[Protein ADP-ribosylarginine] hydrolase (I79_017258), Cricetulus griseus

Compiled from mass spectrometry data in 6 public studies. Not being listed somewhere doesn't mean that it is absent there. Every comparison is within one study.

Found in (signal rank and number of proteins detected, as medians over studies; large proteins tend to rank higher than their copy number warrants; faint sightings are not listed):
- CHO cells — no. 240 of 1100 (1 study)
- CHO-K1 cells — no. 570 of 3700 (4 studies, 240 to 680)
- CHO-K1GS cells — no. 1800 of 4700 (1 study)

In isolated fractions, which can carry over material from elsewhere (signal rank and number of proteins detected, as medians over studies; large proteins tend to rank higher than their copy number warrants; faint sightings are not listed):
- CHO cells, subcellular fractions pooled — no. 1300 of 4600 (1 study)